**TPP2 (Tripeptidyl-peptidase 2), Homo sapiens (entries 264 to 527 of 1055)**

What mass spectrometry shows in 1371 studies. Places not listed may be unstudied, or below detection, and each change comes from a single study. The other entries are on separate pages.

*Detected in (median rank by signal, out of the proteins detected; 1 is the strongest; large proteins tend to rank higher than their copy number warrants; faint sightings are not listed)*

- luminal progenitor cells | rank 900 of 5800 (1 study)
- acute myeloid leukemia cells | rank 770 of 4300 (1 study)
- OVSAHO cells | rank 830 of 5000 (1 study)
- pancreatic neuroendocrine neoplasm | rank 990 of 7000 (1 study)
- gastric cancer cell lines | rank 1000 of 7500 (1 study)
- Mast97 cells | rank 1100 of 8700 (1 study)
- urothelial tumor cells | rank 720 of 3700 (1 study)
- A2780 cells | rank 1000 of 7300 (3 studies, 760 to 1100)
- foreskin fibroblasts | rank 650 of 3000 (3 studies, 450 to 1600)
- neural stem cells | rank 1100 of 8400 (2 studies, 900 to 1300)
- cortical organoids | rank 840 of 4900 (4 studies, 310 to 1400)
- 451Lu cells | rank 760 of 4000 (1 study)
- trophoblast stem cells | rank 880 of 5200 (2 studies, 560 to 1200)
- KMS-34 cells | rank 830 of 4700 (1 study)
- LM3 cells | rank 880 of 5300 (1 study)
- astrocytes (Homo sapiens with Severe acute respiratory syndrome coronavirus 2) | rank 910 of 5600 (1 study)
- RCC4 cells | rank 970 of 6300 (1 study)
- bone marrow plasma cells | rank 860 of 4900 (2 studies, 300 to 1400)
- liver | rank 830 of 4700 (21 studies, middle half 680 to 1200)
- brain microvascular endothelial cells | rank 850 of 4900 (5 studies, 660 to 1400)
- bone marrow reticulocytes | rank 510 of 1700 (1 study)
- SW480 cells | rank 1000 of 6500 (9 studies, middle half 800 to 1200)
- SH-SY5Y cells | rank 1000 of 7100 (15 studies, middle half 520 to 1300)
- medulloblastoma tumor | rank 1100 of 8300 (1 study)
- monocytes (Homo sapiens with Zika virus) | rank 670 of 2800 (1 study)
- premotor cortex | rank 760 of 3700 (1 study)
- OSU-CLL cells | rank 370 of 840 (1 study)
- blood neutrophils | rank 780 of 3800 (9 studies, middle half 500 to 970)
- T-ALL cells | rank 1100 of 7500 (1 study)
- left atrium | rank 920 of 5300 (1 study)
- Panc 10.05 cells | rank 940 of 5500 (1 study)
- iris | rank 670 of 2800 (1 study)
- urothelial tumoroids | rank 790 of 3800 (1 study)
- enteroids | rank 1000 of 6300 (1 study)
- DLD-1 cells | rank 790 of 3800 (9 studies, middle half 480 to 980)
- MKN cells | rank 610 of 2200 (1 study)
- SUM159PT cells | rank 970 of 5600 (5 studies, 380 to 1600)
- heart left ventricle | rank 960 of 5500 (3 studies, 650 to 1900)
- PNT1A cells | rank 940 of 5300 (1 study)
- astrocytes | rank 820 of 4000 (3 studies, 760 to 1200)
- A-498 cells | rank 950 of 5300 (2 studies, 740 to 1200)
- hepatocytes | rank 770 of 3500 (7 studies, 590 to 1400)
- primary hepatocytes | rank 910 of 4900 (3 studies, 880 to 1200)
- HPAC cells | rank 640 of 2400 (3 studies, 310 to 930)
- NT2 cells | rank 1000 of 6100 (2 studies, 890 to 1200)
- tumor pericytes | rank 980 of 5600 (1 study)
- CD8+ CAR-T cells | rank 1100 of 6400 (1 study)
- placental villi | rank 750 of 3200 (1 study)
- cholangiocytes | rank 1100 of 7500 (1 study)
- low-density neutrophils | rank 760 of 3200 (1 study)
- mature monocyte-derived dendritic cells (Homo sapiens with human herpesvirus 2) | rank 820 of 3800 (1 study)
- conventional CD4+ T cells | rank 730 of 3000 (1 study)
- iPSC-derived macrophages | rank 900 of 4500 (4 studies, 490 to 1300)
- astrocytes (Homo sapiens with Human immunodeficiency virus 1 with Severe acute respiratory syndrome coronavirus 2) | rank 1000 of 5600 (1 study)
- monocyte-derived mature dendritic cells (Homo sapiens with Human alphaherpesvirus 2) | rank 830 of 3900 (1 study)
- induced regulatory T cells | rank 790 of 3500 (1 study)
- A375 cells | rank 1000 of 6000 (13 studies, middle half 740 to 1400)
- colon mucosa | rank 820 of 3700 (4 studies, 670 to 1000)
- Huh7 cells (Homo sapiens with Severe acute respiratory syndrome coronavirus 2) | rank 1000 of 5900 (2 studies, 550 to 1500)
- HT-29 cells | rank 1200 of 7500 (5 studies, 420 to 2700)
- mobilized peripheral blood CD34+ cells | rank 1200 of 8300 (1 study)
- CD3+ T cells | rank 760 of 3100 (1 study)
- GAMG cells | rank 1100 of 7000 (2 studies, 960 to 1300)
- SUIT-2 cells | rank 650 of 2300 (2 studies, 600 to 700)
- LP-1 cells | rank 1200 of 8100 (1 study)
- SK-N-BE(2) cells (Homo sapiens with Human alphaherpesvirus 3) | rank 1000 of 5600 (1 study)
- Ishikawa cells | rank 1000 of 5400 (2 studies, 440 to 1600)
- Ewing sarcoma xenograft tumors (Homo sapiens with Mus musculus) | rank 1000 of 5600 (1 study)
- colon goblet cells | rank 1100 of 6800 (1 study)
- bone marrow leukemic blasts | rank 640 of 2200 (1 study)
- T-REx-293 cells | rank 1200 of 7100 (2 studies, 700 to 1600)
- OPM-2 cells | rank 1300 of 8100 (1 study)
- WaGa cells (Homo sapiens with Merkel cell polyomavirus) | rank 900 of 4200 (1 study)
- skin fibroblasts | rank 890 of 4100 (9 studies, middle half 500 to 960)
- Caco-2 cells | rank 980 of 4900 (6 studies, 690 to 1500)
- nasal epithelium ALI culture | rank 920 of 4300 (1 study)
- pluripotent stem cell-derived neurons | rank 900 of 4100 (1 study)
- CD8+ T cell clones | rank 760 of 2800 (1 study)
- HEK293 cells | rank 1100 of 6000 (45 studies, middle half 600 to 1700)
- HUVEC | rank 1100 of 6000 (7 studies, 500 to 2200)
- CD8+ T cells | rank 730 of 2600 (3 studies, 650 to 1000)
- proximal tubular epithelial cells | rank 1100 of 6400 (1 study)
- BxPC-3 cells | rank 820 of 3300 (3 studies, 820 to 1200)
- SK-MEL-147 cells | rank 1300 of 8000 (1 study)
- H460 cells | rank 1200 of 6500 (1 study)
- ovarian tumor | rank 1200 of 7300 (3 studies, 1100 to 1700)
- midbrain organoids | rank 940 of 4400 (2 studies, 440 to 1500)
- RPTEC/TERT1 cells | rank 830 of 3300 (2 studies, 690 to 970)
- SK-N-SH cells | rank 830 of 3300 (1 study)
- A549 cells (Homo sapiens with Influenza B virus) | rank 1000 of 5300 (1 study)
- nasal epithelium ALI culture (Homo sapiens with Severe acute respiratory syndrome coronavirus 2) | rank 950 of 4300 (1 study)
- U251 cells | rank 1100 of 5400 (3 studies, 1000 to 1200)
- iPSC-derived podocytes | rank 840 of 3400 (1 study)
- iPSC-derived cortical neurons | rank 1100 of 5500 (2 studies, 470 to 1700)
- placental villi (Homo sapiens with Zika virus) | rank 820 of 3200 (1 study)
- peripheral blood AML blasts | rank 1100 of 5500 (1 study)
- N/TERT keratinocytes | rank 1000 of 4700 (1 study)
- intervertebral disc (Homo sapiens with Mycobacterium tuberculosis) | rank 540 of 1400 (1 study)
- SKOV3-IP1 cells | rank 1200 of 6300 (1 study)
- microglia | rank 1300 of 7200 (1 study)
- leukemic stem/progenitor cells | rank 1300 of 7800 (1 study)
- neural progenitor cells | rank 1200 of 6500 (4 studies, 420 to 1900)
- LS174T cells | rank 1000 of 4700 (2 studies, 940 to 1100)
- ocular surface | rank 590 of 1600 (1 study)
- Capan-2 cells | rank 730 of 2400 (3 studies, 610 to 760)
- air-liquid interface bronchial epithelial cultures (Homo sapiens with Rhinovirus C) | rank 650 of 1900 (1 study)
- bronchial epithelial cells (Homo sapiens with Severe acute respiratory syndrome-related coronavirus) | rank 1100 of 5400 (1 study)
- cartilage chondrocytes | rank 830 of 3100 (1 study)
- HaCaT cells | rank 1000 of 4900 (6 studies, 220 to 1500)
- brainstem organoids | rank 820 of 3000 (1 study)
- NCI-H1650 cells | rank 870 of 3300 (1 study)
- DU145 cells | rank 1200 of 6200 (2 studies, 650 to 1700)
- SK-N-SH cells (Homo sapiens with Japanese encephalitis virus) | rank 850 of 3200 (1 study)
- honeycomb cyst airway | rank 890 of 3500 (1 study)
- infected red blood cells (Plasmodium falciparum with Homo sapiens) | rank 660 of 1900 (1 study)
- bronchial epithelial cells (Homo sapiens with Severe acute respiratory syndrome coronavirus 2) | rank 1100 of 5400 (1 study)
- prostate cancer organoids | rank 1300 of 7100 (1 study)
- cerebral organoids | rank 1200 of 6100 (7 studies, 830 to 2000)
- aortic smooth muscle cells | rank 1100 of 5300 (1 study)
- dermal fibroblasts | rank 1100 of 5300 (10 studies, middle half 850 to 1300)
- monocyte-derived mature dendritic cells | rank 950 of 3900 (1 study)
- Huh7 cells | rank 1300 of 7300 (10 studies, middle half 680 to 1500)
- IGROV1 cells | rank 1100 of 5200 (1 study)
- BT-474 cells | rank 1200 of 5800 (4 studies, 650 to 1700)
- dermal lymphatic endothelial cells | rank 1000 of 4600 (1 study)
- brain endothelial cells | rank 1400 of 8500 (1 study)
- sensorimotor cortex | rank 870 of 3200 (1 study)
- aortic endothelial cells | rank 1200 of 6100 (2 studies, 940 to 1500)
- kidney tubulointerstitium | rank 1300 of 6800 (1 study)
- CHP-212 cells | rank 680 of 1900 (1 study)
- PSN1 cells | rank 1500 of 8900 (1 study)
- T cells | rank 950 of 3700 (7 studies, 440 to 1100)
- head and neck squamous cell carcinoma tumor | rank 1500 of 9200 (1 study)
- KM12 cells | rank 1200 of 5500 (2 studies, 510 to 1800)
- KM12C cells | rank 1300 of 6800 (1 study)
- HFF-1 cells | rank 1100 of 4700 (4 studies, 690 to 1500)
- neural stem cell spheroids | rank 810 of 2600 (1 study)
- LX-2 cells | rank 1400 of 7300 (2 studies, 1300 to 1400)
- KM12SM cells | rank 1300 of 6700 (1 study)
- AGS cells | rank 1100 of 5300 (3 studies, 1000 to 1200)
- hepatic stellate cells | rank 1300 of 6400 (1 study)
- SGBS preadipocytes | rank 810 of 2600 (1 study)
- triple-negative breast cancer cells | rank 760 of 2300 (1 study)
- SUP-T1 cells | rank 820 of 2700 (2 studies, 410 to 1200)
- bone marrow stromal cells | rank 840 of 2800 (2 studies, 680 to 1000)
- Huh1 cells | rank 1200 of 5900 (2 studies, 270 to 2200)
- SK-N-SH cells (Homo sapiens with West Nile virus) | rank 910 of 3200 (1 study)
- MDA-MB-231 cells | rank 1100 of 4700 (35 studies, middle half 790 to 1400)
- MCF10A cells | rank 1200 of 5600 (9 studies, middle half 1100 to 1700)
- myospheres | rank 800 of 2500 (1 study)
- pluripotent stem cells | rank 1200 of 5600 (1 study)
- nasal mucosa | rank 1000 of 4000 (1 study)
- pancreatic islets | rank 1100 of 4700 (3 studies, 980 to 2600)
- Hs 578T cells | rank 1200 of 5600 (2 studies, 650 to 1800)
- AsPC-1 cells | rank 1000 of 4000 (3 studies, 510 to 1100)
- HEL cells | rank 1200 of 5500 (1 study)
- 22Rv1 cells | rank 1200 of 5100 (8 studies, middle half 800 to 1400)
- gingival fibroblasts (Homo sapiens with Human alphaherpesvirus 1) | rank 1200 of 5200 (1 study)
- K562 cells | rank 1300 of 5900 (23 studies, middle half 700 to 1500)
- MO3.13 cells | rank 930 of 3200 (1 study)
- glioblastoma stem cells | rank 970 of 3400 (1 study)
- mature monocyte-derived dendritic cells | rank 1000 of 3800 (1 study)
- LNCaP AI cells | rank 1400 of 6700 (1 study)
- SUIT-2.028 cells | rank 700 of 1700 (1 study)
- glioblastoma tumor | rank 940 of 3100 (1 study)
- PeTa cells | rank 1000 of 3700 (1 study)
- tumor | rank 1300 of 6200 (1 study)
- skin-derived mast cells | rank 1100 of 4100 (1 study)
- 293T cells | rank 1200 of 5400 (2 studies, 580 to 1900)
- placenta | rank 680 of 1600 (1 study)
- HUVEC-CS cells | rank 1300 of 5900 (1 study)
- pancreatic stroma | rank 1200 of 5300 (1 study)
- H1299 cells | rank 1500 of 7300 (3 studies, 840 to 2800)
- PC-3 cells | rank 1300 of 5800 (10 studies, middle half 960 to 1800)
- lymph node perfusate | rank 660 of 1500 (1 study)
- small airway | rank 880 of 2600 (1 study)
- DAOY cells | rank 1300 of 5900 (2 studies, 1100 to 1600)
- coronary artery smooth muscle cells | rank 1000 of 3600 (2 studies, 910 to 1100)
- SK-OV-3 cells | rank 1100 of 4400 (4 studies, 810 to 1500)
- metastatic pancreatic ductal adenocarcinoma tumor | rank 1400 of 7000 (1 study)
- iPSC-derived dopaminergic neurons | rank 1600 of 8800 (1 study)
- colorectal cancer organoids | rank 1400 of 6200 (3 studies, 120 to 1700)
- kidney endothelial cells | rank 1600 of 8500 (1 study)
- C1R cells | rank 820 of 2200 (1 study)
- lung endothelial cells | rank 1600 of 8500 (1 study)
- iPSC-derived cardiomyocytes | rank 1200 of 4600 (8 studies, middle half 810 to 1700)
- trophectoderm-like cells | rank 1600 of 8600 (1 study)
- RPMI-8226 cells | rank 1400 of 6200 (2 studies, 830 to 1900)
- monocyte-derived macrophages | rank 1100 of 3900 (10 studies, middle half 820 to 1400)
- HBEC3-KT cells | rank 1200 of 4600 (1 study)
- myoblasts | rank 900 of 2700 (2 studies, 720 to 1100)
- cardiac endothelial cells | rank 1600 of 8400 (1 study)
- telencephalic organoids | rank 1300 of 5900 (1 study)
- U-87 MG cells | rank 1300 of 5200 (4 studies, 1000 to 1900)
- liver endothelial cells | rank 1600 of 8400 (1 study)
- monocytes | rank 950 of 2900 (4 studies, 750 to 1000)
- ES-2 cells | rank 1200 of 4800 (1 study)
- 2-cell embryo | rank 1400 of 6100 (1 study)
- adipose tissue mast cells | rank 960 of 3000 (1 study)
- VL-17A cells | rank 1400 of 6100 (1 study)
- hTERT-BJ-5ta fibroblasts | rank 860 of 2300 (1 study)
- skin mast cells | rank 960 of 2900 (1 study)
- colon | rank 1200 of 4400 (6 studies, 300 to 1400)
- HFF cells infected with parasites (Toxoplasma gondii with Homo sapiens) | rank 1100 of 4000 (1 study)
- lung tumor | rank 1200 of 4700 (5 studies, 330 to 3100)
- NCH82 cells | rank 910 of 2600 (1 study)
- Flp-In T-REx 293 cells | rank 1600 of 8300 (1 study)
- bronchial epithelial cells | rank 1200 of 4600 (2 studies)
- temporal cortex | rank 1200 of 4800 (2 studies, 670 to 1800)
- SW48 cells | rank 1000 of 3400 (1 study)
- WPMY-1 cells | rank 990 of 3100 (1 study)
- LPS141 cells | rank 1500 of 6600 (1 study)
- ovarian carcinoma | rank 1200 of 4400 (1 study)
- bone marrow mesenchymal stromal cells | rank 1200 of 4800 (2 studies, 800 to 1700)
- A431 cells | rank 1400 of 6200 (4 studies, 660 to 2000)
- LNCaP cells | rank 1400 of 6100 (6 studies, 680 to 3800)
- Hs 766T cells | rank 890 of 2400 (2 studies, 630 to 1100)
- MAST109 cells | rank 1700 of 8700 (1 study)
- pancreatic tumor | rank 1300 of 5100 (4 studies, 620 to 1800)
- ERα-CALUX cells | rank 1200 of 4700 (1 study)
- colorectal tumor | rank 1200 of 4000 (5 studies, 900 to 1700)
- NCI-H1975 cells | rank 1400 of 5500 (2 studies, 1100 to 1600)
- A549 cells (Homo sapiens with Influenza A virus) | rank 1500 of 7100 (4 studies, 1100 to 2000)
- intestinal epithelial cell monolayers | rank 1400 of 5500 (1 study)
- prostate cancer cells | rank 1700 of 8400 (2 studies, 960 to 2400)
- MD55A3 cells | rank 1600 of 7700 (1 study)
- BLM cells | rank 1600 of 7700 (1 study)
- liver metastasis | rank 1500 of 7000 (1 study)
- JHOC-5 cells | rank 1500 of 6900 (2 studies, 1300 to 1700)
- BT40 cells | rank 1300 of 4600 (1 study)
- glioblastoma cells | rank 1500 of 6400 (5 studies, 360 to 2900)
- neutrophils | rank 1000 of 3100 (4 studies, 170 to 1400)
- HepG2 cells | rank 1400 of 5800 (21 studies, middle half 940 to 1900)
- OE33 cells | rank 1300 of 4600 (2 studies, 920 to 1600)
- iPSC-derived cardiomyocyte differentiation culture | rank 1200 of 4400 (1 study)
- HK-2 cells | rank 1300 of 4600 (2 studies, 780 to 1800)
- dorsolateral prefrontal cortex | rank 1000 of 2800 (1 study)
- esophagus | rank 1100 of 3400 (5 studies, 910 to 1800)
- RERF-LC-KJ cells | rank 1100 of 3300 (1 study)
- hematopoietic stem cells | rank 1100 of 3500 (1 study)
- myoblasts (Homo sapiens with Zika virus) | rank 1100 of 3300 (1 study)
- HCCLM3 cells | rank 1400 of 5800 (1 study)
- BT-20 cells | rank 1500 of 6000 (2 studies, 1100 to 1800)
- breast | rank 1400 of 5900 (3 studies, 1200 to 2300)
- Ewing sarcoma cells | rank 1600 of 7300 (1 study)
- CHLA-266 cells | rank 1000 of 2700 (1 study)
- U2OS cells | rank 1300 of 5000 (19 studies, middle half 1100 to 1900)
- NCI-H292 cells | rank 1500 of 6000 (1 study)
- Merkel cell carcinoma xenograft tumor (Homo sapiens with Mus musculus) | rank 2000 of 11000 (1 study)
- HEK293T cells | rank 1400 of 5400 (43 studies, middle half 900 to 1900)
- HAP1 cells | rank 1600 of 7000 (12 studies, middle half 670 to 1900)
- keratinocytes | rank 1200 of 4100 (6 studies, 520 to 1600)
- blastocyst | rank 1500 of 5800 (1 study)
- limbal epithelial stem cells | rank 1200 of 4100 (1 study)
- exocrine pancreas parenchyma | rank 1500 of 5900 (1 study)
- meningioma | rank 770 of 1600 (2 studies, 740 to 810)
- RD cells | rank 1700 of 7700 (2 studies, 1500 to 1900)
- OMM2.3 cells | rank 1100 of 3300 (1 study)
- 1411H cells | rank 890 of 2100 (1 study)
- HT-1080 cells | rank 1400 of 5000 (5 studies, 340 to 1900)
- colon organoids | rank 1100 of 3300 (3 studies, 280 to 1300)
- MNT-1 cells | rank 1500 of 5800 (2 studies, 930 to 2000)
- MIA PaCa-2 cells | rank 1400 of 5200 (10 studies, middle half 840 to 1900)
- HCT116 cells | rank 1400 of 5100 (34 studies, middle half 900 to 1900)